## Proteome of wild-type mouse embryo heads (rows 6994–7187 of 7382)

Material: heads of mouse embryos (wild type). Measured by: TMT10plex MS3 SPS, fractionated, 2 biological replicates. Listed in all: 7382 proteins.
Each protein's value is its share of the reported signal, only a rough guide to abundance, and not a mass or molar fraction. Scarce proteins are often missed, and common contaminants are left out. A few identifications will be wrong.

Methionine-R-sulfoxide reductase B3, mitochondrial (Msrb3) [Q8BU85]: 6.6 ppm; FYVE, RhoGEF and PH domain-containing protein 4 (Fgd4) [Q91ZT5]: 6.6 ppm; Ubiquitin carboxyl-terminal hydrolase 33 (Usp33) [Q8R5K2]: 6.6 ppm; Pituitary homeobox 2 (Pitx2) [P97474]: 6.6 ppm; P2X purinoceptor 3 (P2rx3) [Q3UR32]: 6.5 ppm; Kelch repeat and BTB domain-containing protein 8 (Kbtbd8) [Q3UQV5]: 6.5 ppm; Mitochondrial ubiquitin ligase activator of NFKB 1 (Mul1) [Q8VCM5]: 6.5 ppm; Rho guanine nucleotide exchange factor 6 (Arhgef6) [Q8K4I3]: 6.5 ppm; E3 ubiquitin-protein ligase RNF187 (Rnf187) [Q8BFX1]: 6.5 ppm; Tartrate-resistant acid phosphatase type 5 (Acp5) [Q05117]: 6.5 ppm; DNA polymerase lambda (Poll) [Q9QXE2]: 6.5 ppm; DNA-binding protein inhibitor ID-3 (Id3) [P41133]: 6.4 ppm; Stathmin-4 (Stmn4) [P63042]: 6.4 ppm.
Solute carrier family 25 member 36 (Slc25a36) [Q922G0]: 6.4 ppm; Protein FAM110A (Fam110a) [Q8R184]: 6.4 ppm; DNA repair and recombination protein RAD54-like (Rad54l) [P70270]: 6.4 ppm; Serine protease FAM111A (Fam111a) [Q9D2L9]: 6.4 ppm; Cell cycle progression protein 1 (Ccpg1) [Q640L3]: 6.3 ppm; U7 snRNA-associated Sm-like protein LSm10 (Lsm10) [Q8QZX5]: 6.3 ppm; Ubiquitin carboxyl-terminal hydrolase 21 (Usp21) [Q9QZL6]: 6.3 ppm; Neuroendocrine protein 7B2 (Scg5) [P12961]: 6.3 ppm; Zinc finger protein 768 (Znf768) [Q8R0T2]: 6.3 ppm; Histone-lysine N-methyltransferase EZH1 (Ezh1) [P70351]: 6.3 ppm; Leucine-rich repeat-containing protein 58 (Lrrc58) [Q3UGP9]: 6.3 ppm; Cytosolic arginine sensor for mTORC1 subunit 2 (Castor2) [Q8CAB8]: 6.3 ppm; Oxysterol-binding protein-related protein 3 (Osbpl3) [Q9DBS9]: 6.3 ppm.
Transient receptor potential cation channel subfamily M member 7 (Trpm7) [Q923J1]: 6.2 ppm; Activin receptor type-1 (Acvr1) [P37172]: 6.2 ppm; RNA-binding protein with multiple splicing 2 (Rbpms2) [Q8VC52]: 6.2 ppm; Homeobox protein SIX2 (Six2) [Q62232]: 6.2 ppm; Serine/threonine-protein kinase Nek3 (Nek3) [Q9R0A5]: 6.2 ppm; Zinc finger protein AEBP2 (Aebp2) [Q9Z248]: 6.2 ppm; Tumor necrosis factor receptor superfamily member 19 (Tnfrsf19) [Q9JLL3]: 6.2 ppm; MAP kinase-interacting serine/threonine-protein kinase 1 (Mknk1) [O08605]: 6.1 ppm; 5-aminolevulinate synthase, erythroid-specific, mitochondrial (Alas2) [P08680]: 6.1 ppm; CBY1-interacting BAR domain-containing protein 1 (Cibar1) [Q8BP22]: 6.1 ppm; Ral guanine nucleotide dissociation stimulator-like 2 (Rgl2) [Q61193]: 6.1 ppm; 18S rRNA aminocarboxypropyltransferase (Tsr3) [Q5HZH2]: 6.1 ppm; AP-5 complex subunit beta-1 (Ap5b1) [Q3TAP4]: 6.1 ppm.
Guanine nucleotide-binding protein G(I)/G(S)/G(O) subunit gamma-3 (Gng3) [P63216]: 6.1 ppm; Homologous-pairing protein 2 homolog (Psmc3ip) [O35047]: 6.1 ppm; Acetyl-CoA carboxylase 2 (Acacb) [E9Q4Z2]: 6.1 ppm; Leukocyte receptor cluster member 1 homolog (Leng1) [Q9DB98]: 6.1 ppm; Ribonuclease P/MRP protein subunit POP5 (Pop5) [Q9DB28]: 6.1 ppm; E3 ubiquitin-protein ligase PPP1R11 (Ppp1r11) [Q8K1L5]: 6.1 ppm; Troponin C, skeletal muscle (Tnnc2) [P20801]: 6.1 ppm; Twist-related protein 1 (Twist1) [P26687]: 6.1 ppm; Rab-like protein 3 (Rabl3) [Q9D4V7]: 6 ppm; Interferon-induced transmembrane protein 2 (Ifitm2) [Q99J93]: 6 ppm; Cell growth regulator with EF hand domain protein 1 (Cgref1) [Q8R1U2]: 6 ppm; H(+)/Cl(-) exchange transporter 5 (Clcn5) [Q9WVD4]: 6 ppm; Four and a half LIM domains protein 2 (Fhl2) [O70433]: 6 ppm.
E3 ubiquitin-protein ligase MGRN1 (Mgrn1) [Q9D074]: 6 ppm; Tubulin alpha chain-like 3 (Tubal3) [Q3UX10]: 6 ppm; Sorting nexin-33 (Snx33) [Q4VAA7]: 6 ppm; E3 ubiquitin-protein ligase RAD18 (Rad18) [Q9QXK2]: 6 ppm; Lethal(3)malignant brain tumor-like protein 2 (L3mbtl2) [P59178]: 6 ppm; Ras-related protein Rab-7L1 (Rab29) [Q91YQ1]: 6 ppm; Rho GTPase-activating protein 19 (Arhgap19) [Q8BRH3]: 5.9 ppm; Zinc finger CCCH domain-containing protein 10 (Zc3h10) [Q8R205]: 5.9 ppm; Pleckstrin homology domain-containing family A member 1 (Plekha1) [Q8BUL6]: 5.9 ppm; Ganglioside-induced differentiation-associated protein 2 (Gdap2) [Q9DBL2]: 5.9 ppm; Ras-related protein Rab-3D (Rab3d) [P35276]: 5.9 ppm; ADP-ribosylation factor-like protein 10 (Arl10) [Q9QXJ4]: 5.9 ppm; H(+)/Cl(-) exchange transporter 3 (Clcn3) [P51791]: 5.9 ppm.
Centrosomal protein of 162 kDa (Cep162) [Q6ZQ06]: 5.9 ppm; Intermembrane lipid transfer protein VPS13B (Vps13b) [Q80TY5]: 5.9 ppm; Homeobox protein SIX4 (Six4) [Q61321]: 5.9 ppm; Pikachurin (Egflam) [Q4VBE4]: 5.8 ppm; Intraflagellar transport protein 70A1 (Ift70a1) [Q99J38]: 5.8 ppm; Fanconi anemia group G protein homolog (Fancg) [Q9EQR6]: 5.8 ppm; Microtubule-associated serine/threonine-protein kinase 4 (Mast4) [Q811L6]: 5.8 ppm; Ig kappa chain V-III region PC 4050 (P01663): 5.8 ppm; Reticulophagy regulator 3 (Retreg3) [Q9CQV4]: 5.8 ppm; PAXIP1-associated glutamate-rich protein 1A (Pagr1a) [Q99L02]: 5.8 ppm; Ran-binding protein 17 (Ranbp17) [Q99NF8]: 5.8 ppm; 3-oxoacyl-[acyl-carrier-protein] synthase, mitochondrial (Oxsm) [Q9D404]: 5.8 ppm; F-box/WD repeat-containing protein 5 (Fbxw5) [Q9QXW2]: 5.8 ppm.
Cytochrome c oxidase assembly factor 8 (Coa8) [Q9CQW7]: 5.8 ppm; E3 ubiquitin-protein ligase RFWD3 (Rfwd3) [Q8CIK8]: 5.8 ppm; Thioredoxin domain-containing protein 16 (Txndc16) [Q7TN22]: 5.8 ppm; Tyrosine-protein kinase SYK (Syk) [P48025]: 5.7 ppm; Carbonyl reductase [NADPH] 3 (Cbr3) [Q8K354]: 5.7 ppm; Zinc finger homeobox protein 2 (Zfhx2) [Q2MHN3]: 5.7 ppm; Serine/threonine-protein kinase haspin (Haspin) [Q9Z0R0]: 5.7 ppm; Rho GTPase-activating protein 33 (Arhgap33) [Q80YF9]: 5.7 ppm; Heparan-sulfate 6-O-sulfotransferase 2 (Hs6st2) [Q80UW0]: 5.7 ppm; Protein MAK16 homolog (Mak16) [Q8BGS0]: 5.7 ppm; Homeobox protein MSX-3 (Msx3) [P70354]: 5.7 ppm; Centrosome-associated protein 350 (Cep350) [E9Q309]: 5.7 ppm; Cyclin-dependent kinase 8 (Cdk8) [Q8R3L8]: 5.6 ppm.
RAB6A-GEF complex partner protein 2 (Rgp1) [Q8BHT7]: 5.6 ppm; Ras-related protein Rab-39A (Rab39a) [Q8BHD0]: 5.6 ppm; Ensconsin (Map7) [O88735]: 5.6 ppm; Cyclin-C (Ccnc) [Q62447]: 5.6 ppm; Cyclic AMP-dependent transcription factor ATF-1 (Atf1) [P81269]: 5.6 ppm; Phosphatidylinositol-3-phosphate phosphatase MTMR1 (Mtmr1) [Q9Z2C4]: 5.6 ppm; Zinc finger and BTB domain-containing protein 18 (Zbtb18) [Q9WUK6]: 5.6 ppm; N-acylglucosamine 2-epimerase (Renbp) [P82343]: 5.6 ppm; SHC SH2 domain-binding protein 1 (Shcbp1) [Q9Z179]: 5.5 ppm; Signal transducer and activator of transcription 5A (Stat5a) [P42230]: 5.5 ppm; Rho GTPase-activating protein 11A (Arhgap11a) [Q80Y19]: 5.5 ppm; Target of rapamycin complex 2 subunit MAPKAP1 (Mapkap1) [Q8BKH7]: 5.5 ppm; EKC/KEOPS complex subunit Lage3 (Lage3) [Q9CR70]: 5.5 ppm.
Protein kintoun (Dnaaf2) [Q8BPI1]: 5.5 ppm; Apoptosis-resistant E3 ubiquitin protein ligase 1 (Arel1) [Q8CHG5]: 5.5 ppm; Tyrosine-protein kinase receptor UFO (Axl) [Q00993]: 5.5 ppm; Tubulinyl-Tyr carboxypeptidase 2 (Vash2) [Q8C5G2]: 5.4 ppm; Semaphorin-3F (Sema3f) [O88632]: 5.4 ppm; Cadherin EGF LAG seven-pass G-type receptor 3 (Celsr3) [Q91ZI0]: 5.4 ppm; Protein phosphatase PTC7 homolog (Pptc7) [Q6NVE9]: 5.4 ppm; SKA complex subunit 2 (Ska2) [Q9CR46]: 5.4 ppm; Ras association domain-containing protein 1 (Rassf1) [Q99MK9]: 5.4 ppm; Iron-sulfur cluster co-chaperone protein HscB (Hscb) [Q8K3A0]: 5.4 ppm; Krueppel-like factor 13 (Klf13) [Q9JJZ6]: 5.4 ppm; Methyl-CpG-binding domain protein 1 (Mbd1) [Q9Z2E2]: 5.4 ppm; TOM1-like protein 1 (Tom1l1) [Q923U0]: 5.4 ppm.
Ras-related C3 botulinum toxin substrate 3 (Rac3) [P60764]: 5.4 ppm; Protein MIS12 homolog (Mis12) [Q9CY25]: 5.3 ppm; Caskin-2 (Caskin2) [Q8VHK1]: 5.3 ppm; Diacylglycerol O-acyltransferase 1 (Dgat1) [Q9Z2A7]: 5.3 ppm; U2 small nuclear ribonucleoprotein auxiliary factor 35 kDa subunit-related protein 2-like (Zrsr2-ps1) [Q64707]: 5.3 ppm; tRNA-splicing endonuclease subunit Sen15 (Tsen15) [Q8R3W5]: 5.3 ppm; Serine/threonine-protein kinase greatwall (Mastl) [Q8C0P0]: 5.3 ppm; RNA-binding E3 ubiquitin-protein ligase MEX3C (Mex3c) [Q05A36]: 5.3 ppm; MIF4G domain-containing protein (Mif4gd) [Q3UBZ5]: 5.3 ppm; BRCA1-A complex subunit RAP80 (Uimc1) [Q5U5Q9]: 5.3 ppm; Vesicle-associated membrane protein 2 (Vamp2) [P63044]: 5.2 ppm; Myosin-1 (Myh1) [Q5SX40]: 5.2 ppm; Bifunctional heparan sulfate N-deacetylase/N-sulfotransferase 2 (Ndst2) [P52850]: 5.2 ppm.
Ras-related protein Rab-13 (Rab13) [Q9DD03]: 5.2 ppm; Plasma membrane calcium-transporting ATPase 2 (Atp2b2) [Q9R0K7]: 5.2 ppm; Mitotic checkpoint serine/threonine-protein kinase BUB1 (Bub1) [O08901]: 5.2 ppm; Partitioning defective 6 homolog beta (Pard6b) [Q9JK83]: 5.2 ppm; Serine/threonine-protein kinase Nek4 (Nek4) [Q9Z1J2]: 5.2 ppm; Talin rod domain-containing protein 1 (Tlnrd1) [Q9ERE8]: 5.2 ppm; Partitioning defective 3 homolog B (Pard3b) [Q9CSB4]: 5.2 ppm; Frizzled-7 (Fzd7) [Q61090]: 5.2 ppm; BRCA1-A complex subunit Abraxas 1 (Abraxas1) [Q8BPZ8]: 5.1 ppm; Zinc fingers and homeoboxes protein 1 (Zhx1) [P70121]: 5.1 ppm; Leucine-rich repeat and immunoglobulin-like domain-containing nogo receptor-interacting protein 1 (Lingo1) [Q9D1T0]: 5.1 ppm; Cilia- and flagella-associated protein 410 (Cfap410) [Q8C6G1]: 5.1 ppm; 5'(3')-deoxyribonucleotidase, mitochondrial (Nt5m) [Q8VCE6]: 5.1 ppm.
Transport and Golgi organization 2 homolog (Tango2) [P54797]: 5.1 ppm; GA-binding protein subunit beta-2 (Gabpb2) [P81069]: 5.1 ppm; Soluble calcium-activated nucleotidase 1 (Cant1) [Q8VCF1]: 5.1 ppm; Receptor-interacting serine/threonine-protein kinase 2 (Ripk2) [P58801]: 5.1 ppm; Histone H2A type 2-B (H2ac21) [Q64522]: 5.1 ppm; Angiopoietin-related protein 2 (Angptl2) [Q9R045]: 5.1 ppm; Beta-1,3-N-acetylglucosaminyltransferase radical fringe (Rfng) [O09009]: 5.1 ppm; 2-oxoadipate dehydrogenase complex component E1 (Dhtkd1) [A2ATU0]: 5.1 ppm; Methenyltetrahydrofolate synthase domain-containing protein (Mthfsd) [Q3URQ7]: 5.1 ppm; KH domain-containing, RNA-binding, signal transduction-associated protein 2 (Khdrbs2) [Q9WU01]: 5.1 ppm; Mitogen-activated protein kinase kinase kinase 11 (Map3k11) [Q80XI6]: 5.1 ppm; N-alpha-acetyltransferase 80 (Naa80) [Q9R123]: 5.1 ppm; Rho guanine nucleotide exchange factor 28 (Arhgef28) [P97433]: 5 ppm.
Sodium/potassium-transporting ATPase subunit beta-2 (Atp1b2) [P14231]: 5 ppm; Protein S100-A8 (S100a8) [P27005]: 5 ppm; Epsin-3 (Epn3) [Q91W69]: 5 ppm; Cytosolic carboxypeptidase 1 (Agtpbp1) [Q641K1]: 5 ppm; Zinc finger and SCAN domain-containing protein 26 (Zscan26) [Q5RJ54]: 4.9 ppm; ER lumen protein-retaining receptor 1 (Kdelr1) [Q99JH8]: 4.9 ppm; Cell division cycle-associated protein 7 (Cdca7) [Q9D0M2]: 4.9 ppm; Transcription factor MafK (Mafk) [Q61827]: 4.9 ppm; Cell division cycle-associated protein 3 (Cdca3) [Q99M54]: 4.9 ppm; Tudor domain-containing protein 7 (Tdrd7) [Q8K1H1]: 4.9 ppm; Myb/SANT-like DNA-binding domain-containing protein 4 (Msantd4) [Q91YU3]: 4.9 ppm; 85/88 kDa calcium-independent phospholipase A2 (Pla2g6) [P97819]: 4.9 ppm; DNA polymerase delta subunit 4 (Pold4) [Q9CWP8]: 4.9 ppm.
SH2 domain-containing adapter protein D (Shd) [O88834]: 4.9 ppm; NF-kappa-B inhibitor alpha (Nfkbia) [Q9Z1E3]: 4.9 ppm; Kelch-like protein 24 (Klhl24) [Q8BRG6]: 4.9 ppm; Transcription factor COE3 (Ebf3) [O08791]: 4.9 ppm; Beta-synuclein (Sncb) [Q91ZZ3]: 4.9 ppm; Transcription factor Jun (Jun) [P05627]: 4.9 ppm; ATPase MORC2B (Morc2b) [Q8C5W4]: 4.9 ppm; E3 ubiquitin-protein ligase RNF146 (Rnf146) [Q9CZW6]: 4.8 ppm; Histone-lysine N-methyltransferase ASH1L (Ash1l) [Q99MY8]: 4.8 ppm; N(6)-adenine-specific methyltransferase METTL4 (Mettl4) [Q3U034]: 4.8 ppm; JmjC domain-containing protein 8 (Jmjd8) [Q3TA59]: 4.8 ppm; Metal cation symporter ZIP14 (Slc39a14) [Q75N73]: 4.8 ppm; RILP-like protein 2 (Rilpl2) [Q99LE1]: 4.7 ppm.
Smoothelin (Smtn) [Q921U8]: 4.7 ppm; SH2 domain-containing protein 3C (Sh2d3c) [Q9QZS8]: 4.7 ppm; Large ribosomal subunit protein mL54 (Mrpl54) [Q9CPW3]: 4.7 ppm; E3 ubiquitin-protein ligase E3D (Ube3d) [Q8BX13]: 4.7 ppm; AMSH-like protease (Stambpl1) [Q76N33]: 4.7 ppm; Zinc finger X-chromosomal protein (Zfx) [P17012]: 4.6 ppm; Receptor-type tyrosine-protein phosphatase epsilon (Ptpre) [P49446]: 4.6 ppm; T-box transcription factor TBX3 (Tbx3) [P70324]: 4.6 ppm; Activin receptor type-2B (Acvr2b) [P27040]: 4.6 ppm; Meiosis-specific nuclear structural protein 1 (Mns1) [Q61884]: 4.6 ppm; Protein O-mannosyl-transferase TMTC4 (Tmtc4) [Q8BG19]: 4.6 ppm; Beta-taxilin (Txlnb) [Q8VBT1]: 4.6 ppm.